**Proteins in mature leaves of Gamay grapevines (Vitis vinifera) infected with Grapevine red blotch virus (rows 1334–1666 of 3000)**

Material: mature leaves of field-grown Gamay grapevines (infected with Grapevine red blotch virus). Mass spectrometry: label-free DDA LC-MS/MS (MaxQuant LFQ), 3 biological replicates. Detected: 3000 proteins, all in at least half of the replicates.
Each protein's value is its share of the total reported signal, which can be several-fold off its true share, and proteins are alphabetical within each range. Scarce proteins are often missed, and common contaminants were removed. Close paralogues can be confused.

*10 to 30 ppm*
A2SXS2 (Uricase); ACO1 (1-aminocyclopropane-1-carboxylic acid oxidase 1); cob2 (Cytochrome b); cox2 (Cytochrome c oxidase subunit 2); DHAR (GST N-terminal domain-containing protein); GolS4 (Hexosyltransferase); hsp101 (Chaperone protein ClpB1); HT6 (Putative hexose transporter); nad7 (NADH dehydrogenase subunit 7); nuoI (Uncharacterized protein); PDC1 (Pyruvate decarboxylase 1); pr10.7 (Bet v I/Major latex protein domain-containing protein); Q6YH15 (3-phosphoshikimate 1-carboxyvinyltransferase); rpl16 (Large ribosomal subunit protein uL16c); rps11 (Small ribosomal subunit protein uS11c); rps12-A (Small ribosomal subunit protein uS12cz/uS12cy); rps7-A (Small ribosomal subunit protein uS7cz/uS7cy); Trxh1 (Thioredoxin); Trxh4 (Thioredoxin); VITISV_000883 (Thioredoxin domain-containing protein); VITISV_001956 (KOW domain-containing protein); VITISV_002784 (Enoyl reductase (ER) domain-containing protein); VITISV_002890 (Metal-independent phosphoserine phosphatase); VITISV_007599 (Ribokinase); VITISV_008965 (Phosphate transporter); VITISV_010071 (Nucleoid-associated protein); VITISV_012454 (Dihydrodipicolinate reductase-like protein CRR1, chloroplastic); VITISV_013162 (Patellin-3); VITISV_013713 (Integrase catalytic domain-containing protein).
VITISV_014339 (Uncoupling protein); VITISV_016119 (Methylenetetrahydrofolate reductase); VITISV_016626 (MIR domain-containing protein); VITISV_016685 (Dienelactone hydrolase domain-containing protein); VITISV_016717 (Rubredoxin-like domain-containing protein); VITISV_018156 (UBA domain-containing protein); VITISV_020300 (UDP-glucose 6-dehydrogenase); VITISV_021647 (Serpin domain-containing protein); VITISV_023568 (Glycerol-3-phosphate dehydrogenase); VITISV_025505 (NADP-dependent oxidoreductase domain-containing protein); VITISV_027896 (Plasma membrane ATPase); VITISV_028551 (5-methyltetrahydropteroyltriglutamate--homocysteine S-methyltransferase); VITISV_028729 (DNAJ-containing protein X-domain domain-containing protein); VITISV_029782 (Reverse transcriptase domain-containing protein); VITISV_030186 (Reverse transcriptase domain-containing protein); VITISV_030951 (30S ribosomal protein S31, chloroplastic); VITISV_032031 (Geranylgeranyl pyrophosphate synthase, chloroplastic); VITISV_032172 (Methionine aminopeptidase); VITISV_033223 (Stress-related protein); VITISV_033511 (Phosphoglycerate mutase-like protein 1); VITISV_036229 (Serine aminopeptidase S33 domain-containing protein); VITISV_037152 (Disease resistance RPP13-like protein 1); VITISV_038836 (Fe-S cluster assembly protein SufB); VITISV_039730 (Transcription factor CBF/NF-Y/archaeal histone domain-containing protein); VITISV_040193 (Legumain prodomain domain-containing protein); VITISV_041107 (Stress-response A/B barrel domain-containing protein); VITISV_041751 (Rubisco accumulation factor 1, chloroplastic); VITISV_042367 (Peptide-methionine (R)-S-oxide reductase); VITISV_043507 (STI1 domain-containing protein).
VITISV_043788 (Splicing factor 3B subunit 3); VITISV_043977 (Cytochrome b561 and DOMON domain-containing protein); VIT_00s0194g00270 (Smr domain-containing protein); VIT_00s0225g00050 (Protein DETOXIFICATION); VIT_00s0252g00070 (Eukaryotic translation initiation factor 3 subunit E); VIT_00s0337g00060 (40S ribosomal protein S8); VIT_00s0551g00020 (Ribosomal protein L15); VIT_00s0657g00010 (Branched-chain amino acid aminotransferase); VIT_00s0868g00020 (Histone H2A); VIT_00s1372g00020 (GTP-binding protein YPTM2); VIT_00s1995g00010 (phosphoenolpyruvate carboxykinase (ATP)); VIT_00s2377g00010 (Uncharacterized protein); VIT_00s2576g00010 (Phosphoenolpyruvate carboxykinase (ATP)); VIT_01s0010g00590 (chlorophyll(ide) b reductase); VIT_01s0010g03310 (Nucleoporin Nup54 alpha-helical domain-containing protein); VIT_01s0011g00880 (Hemimethylated DNA-binding domain-containing protein); VIT_01s0011g01680 (Chaperonin 60 subunit alpha 2, chloroplastic); VIT_01s0011g02180 (RRM domain-containing protein); VIT_01s0011g02740 (phosphoenolpyruvate carboxylase); VIT_01s0011g04800 (Nicotinate-nucleotide pyrophosphorylase [carboxylating]); VIT_01s0011g04910 (Carboxypeptidase); VIT_01s0011g05180 (Bet v I/Major latex protein domain-containing protein); VIT_01s0026g01930 (YdbS-like PH domain-containing protein); VIT_01s0026g02480 (CP12 domain-containing protein); VIT_01s0127g00260 (ATP citrate synthase); VIT_01s0127g00450 (NIF system FeS cluster assembly NifU N-terminal domain-containing protein); VIT_01s0127g00590 (protein-disulfide reductase); VIT_01s0146g00120 (Amidohydrolase-related domain-containing protein); VIT_02s0012g01330 (Arf-GAP domain-containing protein).
VIT_02s0025g01470 (NAD(P)H-quinone oxidoreductase subunit S, chloroplastic); VIT_02s0025g03380 (Short-chain dehydrogenase TIC 32, chloroplastic); VIT_02s0025g03680 (Tubulin beta chain); VIT_02s0025g04270 (Thaumatin-like protein); VIT_02s0025g04540 (SPX domain-containing protein); VIT_02s0241g00140 (Putative serine/threonine kinase); VIT_03s0038g02000 (Amidase domain-containing protein); VIT_03s0038g02830 (Transportin-1); VIT_03s0038g03220 (LysM domain-containing protein); VIT_03s0038g04010 (Damage-control phosphatase ARMT1-like metal-binding domain-containing protein); VIT_03s0038g04080 (Glutamate--tRNA ligase, chloroplastic/mitochondrial); VIT_03s0038g04350 (Uncharacterized protein); VIT_03s0038g04750 (UspA domain-containing protein); VIT_03s0063g02410 (SWI/SNF complex subunit SWI3D); VIT_03s0063g02500 (Adenylyl cyclase-associated protein); VIT_03s0091g00430 (DM2 domain-containing protein); VIT_03s0097g00510 (Oligopeptide transporter 4); VIT_04s0008g00490 (Profilin); VIT_04s0008g01170 (AAA+ ATPase domain-containing protein); VIT_04s0008g01900 (DUF7880 domain-containing protein); VIT_04s0008g03620 (ER membrane protein complex subunit 1); VIT_04s0008g03680 (Peptidase S9 prolyl oligopeptidase catalytic domain-containing protein); VIT_04s0008g05730 (Sucrose-phosphate synthase); VIT_04s0023g00670 (W2 domain-containing protein); VIT_04s0023g00780 (Membrane-associated 30 kDa protein, chloroplastic); VIT_04s0023g00830 (Calreticulin); VIT_04s0023g01800 (Maf-like protein); VIT_04s0023g03190 (Peptidyl-prolyl cis-trans isomerase); VIT_04s0023g03210 (60S ribosomal protein L8).
VIT_04s0023g03690 (Proteasome subunit alpha type); VIT_04s0043g00720 (pyruvate dehydrogenase (acetyl-transferring)); VIT_04s0044g01450 (Uncharacterized protein); VIT_05s0020g01480 (40S ribosomal protein S21); VIT_05s0020g02340 (Peptide-methionine (R)-S-oxide reductase); VIT_05s0020g03430 (Imidazoleglycerol-phosphate dehydratase); VIT_05s0020g04630 (RCK N-terminal domain-containing protein); VIT_05s0029g00020 (60S ribosomal protein L13a-4); VIT_05s0029g00440 (RRM domain-containing protein); VIT_05s0062g00220 (Protein TIC 22-like, chloroplastic); VIT_05s0077g00030 (Ammonium transporter); VIT_05s0077g01570 (Bet v I/Major latex protein domain-containing protein); VIT_05s0077g01940 (Acyl-CoA dehydrogenase IBR3); VIT_05s0094g00550 (Acyl-[acyl-carrier-protein] desaturase); VIT_05s0124g00360 (non-specific protein-tyrosine kinase); VIT_05s0136g00140 (Protein kinase domain-containing protein); VIT_06s0004g00040 (Transcription factor Pur-alpha 1); VIT_06s0004g00400 (Lysine--tRNA ligase); VIT_06s0004g00410 (Neprosin PEP catalytic domain-containing protein); VIT_06s0004g01240 (Peroxidase); VIT_06s0004g01470 (Lipoxygenase); VIT_06s0004g01880 (Bacterial surface antigen (D15) domain-containing protein); VIT_06s0004g02890 (Protein disulfide-isomerase); VIT_06s0004g04930 (Oxysterol-binding protein-related protein 3C); VIT_06s0004g07150 (40S ribosomal protein S4); VIT_06s0004g07360 (Protein phosphatase); VIT_06s0004g08150 (Trans-cinnamate 4-monooxygenase); VIT_06s0004g08350 (ABC transporter B family member 25, mitochondrial); VIT_06s0009g00850 (Strictosidine synthase conserved region domain-containing protein).
VIT_06s0009g01130 (Molybdopterin biosynthesis protein CNX1); VIT_06s0009g02320 (4-(cytidine 5'-diphospho)-2-C-methyl-D-erythritol kinase); VIT_06s0061g00010 (Mg-protoporphyrin IX chelatase); VIT_06s0061g01120 (UDP-glucuronate decarboxylase); VIT_06s0061g01260 (Protein TIC 100); VIT_06s0061g01380 (Stress-response A/B barrel domain-containing protein); VIT_06s0080g00550 (RNA helicase); VIT_06s0080g00880 (Nicalin); VIT_07s0005g00290 (UspA domain-containing protein); VIT_07s0005g00390 (Beta-glucosidase 11); VIT_07s0005g00700 (soluble epoxide hydrolase); VIT_07s0005g04480 (Tyrosine decarboxylase 1); VIT_07s0005g05790 (Vesicle-associated membrane protein 726); VIT_07s0031g00210 (Polyadenylate-binding protein); VIT_07s0031g01230 (Ribosomal protein eL8/eL30/eS12/Gadd45 domain-containing protein); VIT_07s0031g01420 (ABC1 atypical kinase-like domain-containing protein); VIT_07s0031g01540 (4-alpha-glucanotransferase); VIT_07s0031g02950 (Ammonium transporter); VIT_07s0031g03150 (Enoyl reductase (ER) domain-containing protein); VIT_07s0104g00480 (Uncharacterized protein); VIT_07s0141g00260 (Protein OSB2, chloroplastic); VIT_07s0141g00520 (Carboxypeptidase); VIT_07s0141g00710 (40S ribosomal protein S15); VIT_07s0151g00460 (Methylcrotonoyl-CoA carboxylase subunit alpha, mitochondrial); VIT_08s0007g01100 (uracil phosphoribosyltransferase); VIT_08s0007g02840 (Uncharacterized protein); VIT_08s0007g04210 (TRASH domain-containing protein); VIT_08s0007g05120 (DNA gyrase subunit B); VIT_08s0007g06190 (TBCC domain-containing protein 1).
VIT_08s0007g06700 (Thioredoxin domain-containing protein); VIT_08s0007g06710 (Activator of 90 kDa heat shock protein ATPase-like 1); VIT_08s0007g07260 (Tubulin alpha chain); VIT_08s0040g00670 (4-alpha-glucanotransferase); VIT_08s0040g01360 (histidine--tRNA ligase); VIT_08s0040g02470 (inorganic diphosphatase); VIT_08s0040g02670 (Uncharacterized protein); VIT_08s0056g00040 (Uncharacterized protein); VIT_08s0056g00620 (V-type proton ATPase subunit E); VIT_08s0058g00320 (E1 ubiquitin-activating enzyme); VIT_08s0105g00430 (Omega-3 fatty acid desaturase, chloroplastic); VIT_09s0002g00640 (SHSP domain-containing protein); VIT_09s0002g00810 ((S)-2-hydroxy-acid oxidase); VIT_09s0002g01900 (Aminopeptidase); VIT_09s0002g02200 (Protein ROOT HAIR DEFECTIVE 3 homolog); VIT_09s0002g04010 (2Fe-2S ferredoxin-type domain-containing protein); VIT_09s0002g05620 (RING-type E3 ubiquitin transferase); VIT_09s0002g06040 (Monothiol glutaredoxin-S15, mitochondrial); VIT_09s0002g07210 (Chaperone protein DnaJ); VIT_09s0018g01870 (D-3-phosphoglycerate dehydrogenase); VIT_09s0018g01930 (ATP synthase subunit epsilon, mitochondrial); VIT_09s0018g01940 (Pyruvate dehydrogenase E1 component subunit alpha); VIT_09s0054g00710 (Uncharacterized protein); VIT_09s0054g00720 (Uncharacterized protein); VIT_10s0003g02760 (Coatomer subunit zeta); VIT_10s0071g01010 (Armadillo-like repeats domain-containing protein); VIT_10s0116g00550 (Dolichyl-diphosphooligosaccharide--protein glycosyltransferase subunit 3B); VIT_10s0405g00030 (Inositol-1-monophosphatase); VIT_11s0016g02050 (Nucleosome assembly protein 12).
VIT_11s0016g02080 (Serine aminopeptidase S33 domain-containing protein); VIT_11s0016g03690 (Uncharacterized protein); VIT_11s0016g05270 (BSD2 cysteine rich domain-containing protein); VIT_11s0016g05300 (heme oxygenase (biliverdin-producing)); VIT_11s0016g05580 (MBD domain-containing protein); VIT_11s0037g00080 (40S ribosomal protein S12); VIT_11s0037g00800 (Carboxypeptidase); VIT_11s0052g00030 (K Homology domain-containing protein); VIT_11s0052g00290 (60S ribosomal protein L7-4); VIT_11s0052g01390 (Bifunctional dethiobiotin synthetase/7,8-diamino-pelargonic acid aminotransferase, mitochondrial); VIT_11s0052g01600 (Glycosyltransferase); VIT_11s0118g00620 (Methyltransferase type 11 domain-containing protein); VIT_11s0118g00670 (Large ribosomal subunit protein eL14 domain-containing protein); VIT_12s0028g01820 (Aspartate aminotransferase); VIT_12s0028g02000 (Phospholipase A1); VIT_12s0028g02220 (UBC core domain-containing protein); VIT_12s0034g01140 (Basic blue protein); VIT_12s0035g00280 (Transmembrane 9 superfamily member); VIT_12s0035g01080 (Amine oxidase domain-containing protein); VIT_12s0035g01840 (Cullin-associated NEDD8-dissociated protein 1); VIT_12s0035g02090 (non-specific serine/threonine protein kinase); VIT_12s0035g02110 (Glutathione transferase); VIT_12s0055g01100 (3-hydroxyacyl-[acyl-carrier-protein] dehydratase); VIT_12s0057g00260 (NADH:ubiquinone reductase (non-electrogenic)); VIT_12s0057g00400 (threonine--tRNA ligase); VIT_12s0057g01000 (Transmembrane protein); VIT_12s0057g01270 (AMP-dependent synthetase/ligase domain-containing protein); VIT_12s0059g00230 (AB hydrolase-1 domain-containing protein); VIT_12s0059g01150 (Uncharacterized protein).
VIT_12s0059g01560 (protein disulfide-isomerase); VIT_12s0134g00060 (Uncharacterized protein); VIT_12s0142g00180 (Peroxisomal and mitochondrial division factor 2); VIT_12s0142g00330 (Copper-transporting ATPase PAA1, chloroplastic); VIT_13s0019g01240 (Actin-1); VIT_13s0019g02390 (Folylpolyglutamate synthase); VIT_13s0019g02650 (NHP2-like protein 1); VIT_13s0019g03680 (Ureidoglycolate hydrolase); VIT_13s0019g04410 (Dolichyl-diphosphooligosaccharide--protein glycosyltransferase subunit 1); VIT_13s0064g00670 (Photosystem II 5 kDa protein, chloroplastic); VIT_13s0067g00390 (Peptidase M50 domain-containing protein); VIT_13s0067g00550 (Clathrin light chain); VIT_13s0067g00900 (Phosphoinositide phospholipase C); VIT_13s0067g02940 (Amidohydrolase 3 domain-containing protein); VIT_13s0067g03300 (Leucine aminopeptidase); VIT_13s0084g00850 (NAD(P)H dehydrogenase (quinone)); VIT_13s0158g00140 (Sec16 Sec23-binding domain-containing protein); VIT_14s0006g01990 (W2 domain-containing protein); VIT_14s0006g02720 (Plastid hexose transporter); VIT_14s0030g01590 (Rubredoxin); VIT_14s0030g01620 (40S ribosomal protein S24); VIT_14s0030g01650 (Myelin-associated oligodendrocyte basic protein); VIT_14s0060g01630 (Eukaryotic translation initiation factor 3 subunit A); VIT_14s0066g00340 (GHMP kinase N-terminal domain-containing protein); VIT_14s0066g00950 (Isocitrate dehydrogenase); VIT_14s0066g01080 (ADP-ribosylation factor); VIT_14s0066g01900 (Ferredoxin-thioredoxin reductase, catalytic chain); VIT_14s0068g00220 (Eukaryotic translation initiation factor 3 subunit M); VIT_14s0068g00260 (Carboxypeptidase).
VIT_14s0068g00720 (Ribonuclease); VIT_14s0068g01030 (Cytochrome b-c1 complex subunit Rieske, mitochondrial); VIT_14s0068g01260 (Mitochondrial phosphate carrier protein 3, mitochondrial); VIT_14s0068g01280 (V-type proton ATPase subunit C); VIT_14s0068g01460 (Inactive shikimate kinase like 1, chloroplastic); VIT_14s0068g01960 (Acetolactate synthase); VIT_14s0081g00700 (Peptidyl-prolyl cis-trans isomerase); VIT_14s0083g00110 (allene-oxide cyclase); VIT_14s0108g00510 (NAP1-related protein 2); VIT_14s0108g01110 (plant cystathionine gamma-synthase); VIT_14s0128g00320 (Amidase domain-containing protein); VIT_14s0171g00130 (Ribulose-phosphate 3-epimerase); VIT_14s0171g00310 (Histone-lysine N-methyltransferase setd3); VIT_14s0171g00490 (Glucose-6-phosphate 1-dehydrogenase); VIT_14s0219g00150 (Succinate dehydrogenase [ubiquinone] iron-sulfur subunit, mitochondrial); VIT_15s0021g00480 (Dynamin-related protein 1E); VIT_15s0021g01760 (Palmitoyl-protein thioesterase 1); VIT_15s0021g01850 (Peptidylprolyl isomerase); VIT_15s0046g02040 (CAAX prenyl protease); VIT_15s0046g03030 (C2 domain-containing protein); VIT_15s0046g03600 (Short-chain dehydrogenase/reductase); VIT_15s0048g01410 (Synaptotagmin-5); VIT_15s0048g02190 (Plastid lipid-associated protein/fibrillin conserved domain-containing protein); VIT_15s0048g02600 (Starch synthase, chloroplastic/amyloplastic); VIT_16s0039g00300 (Uncharacterized protein); VIT_16s0039g02180 (NADH dehydrogenase [ubiquinone] 1 alpha subcomplex subunit 12); VIT_16s0050g00390 (Oxalate--CoA ligase); VIT_16s0050g00710 (DUF7733 domain-containing protein); VIT_16s0050g01150 (Histidine kinase/HSP90-like ATPase domain-containing protein).
VIT_16s0098g01230 (Cytochrome b5 heme-binding domain-containing protein); VIT_16s0100g00290 (L-idonate 5-dehydrogenase); VIT_17s0000g00920 (Glutamate decarboxylase); VIT_17s0000g01170 (Thylakoid lumenal 17.9 kDa protein, chloroplastic); VIT_17s0000g01740 (Putative aspartyl aminopeptidase); VIT_17s0000g02140 (Ketose-bisphosphate aldolase class-II family protein); VIT_17s0000g02260 (Aldose 1-epimerase); VIT_17s0000g09620 (Rhodanese-like domain-containing protein 11, chloroplastic); VIT_17s0000g09870 (MI domain-containing protein); VIT_17s0000g10260 (ABC1 atypical kinase-like domain-containing protein); VIT_17s0119g00350 (3,4-dihydroxy-2-butanone kinase); VIT_18s0001g01940 (Co-chaperone protein p23); VIT_18s0001g02260 (Proteasome subunit beta type); VIT_18s0001g02810 (AMP-dependent synthetase/ligase domain-containing protein); VIT_18s0001g05810 (Mitochondrial cytochrome c); VIT_18s0001g07100 (NAD(P)H-hydrate epimerase); VIT_18s0001g07130 (GEM-like 1); VIT_18s0001g08260 (Xylulose kinase); VIT_18s0001g09220 (adenine phosphoribosyltransferase); VIT_18s0001g10170 (Polyadenylate-binding protein); VIT_18s0001g10330 (Subtilisin-like protease SBT1.9); VIT_18s0001g11090 (Uroporphyrinogen-III synthase); VIT_18s0001g13430 (Coatomer subunit alpha); VIT_18s0001g14040 (Endoglucanase); VIT_18s0001g15710 (Thioredoxin domain-containing protein); VIT_18s0041g01280 (adenylate kinase); VIT_18s0072g00400 (Thioredoxin domain-containing protein); VIT_18s0089g01420 (AB hydrolase-1 domain-containing protein); VIT_18s0117g00130 (Inhibitor I9 domain-containing protein).
VIT_18s0122g00010 (Peroxisomal nicotinamide adenine dinucleotide carrier); VIT_18s0122g01190 (Uncharacterized protein); VIT_19s0014g00170 (Peptide-methionine (R)-S-oxide reductase); VIT_19s0014g00550 (TOM1-like protein 1); VIT_19s0014g01390 (phosphoenolpyruvate carboxylase); VIT_19s0014g02750 (Vesicle-fusing ATPase); VIT_19s0014g03160 (NADPH-protochlorophyllide oxidoreductase); VIT_19s0014g03350 (Peptidyl-prolyl cis-trans isomerase CYP38-like PsbQ-like domain-containing protein); VIT_19s0014g03920 (Ubiquitinyl hydrolase 1); VIT_19s0015g00180 (Isopentenyl-diphosphate delta-isomerase); VIT_19s0015g01270 (Proteasome activator subunit 4); VIT_19s0177g00310 (Tryptophan synthase); ycf3 (Photosystem I assembly protein Ycf3); ycf4 (Photosystem I assembly protein Ycf4).